# Metabolites in spent culture medium of the cyanobacterium Nostoc punctiforme PCC 73102

This is the solid-phase-extracted culture supernatant of Nostoc punctiforme PCC 73102, a filamentous cyanobacterium that fixes nitrogen and can live in symbiosis with plants. It was profiled by reverse-phase LC-MS/MS as part of a search for cyanobacterial compounds that interact with chymotrypsin. Names come from spectral library matches and cover only well-known small molecules.

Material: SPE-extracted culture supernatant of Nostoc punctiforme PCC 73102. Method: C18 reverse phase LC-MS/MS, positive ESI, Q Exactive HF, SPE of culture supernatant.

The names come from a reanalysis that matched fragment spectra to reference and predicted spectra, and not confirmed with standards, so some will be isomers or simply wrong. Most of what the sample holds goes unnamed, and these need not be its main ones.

Biopterin
cyclo(Tyr-Pro)
Dihydroactinidiolide
Loliolide
Lumichrome
N6-Threonylcarbamoyladenosine

The carotenoid-derived norisoprenoids loliolide and dihydroactinidiolide sit alongside lumichrome, biopterin and cyclo(Tyr-Pro). N6-threonylcarbamoyladenosine is a modified nucleoside from tRNA, and its presence in the medium likely reflects RNA turnover or cell lysis.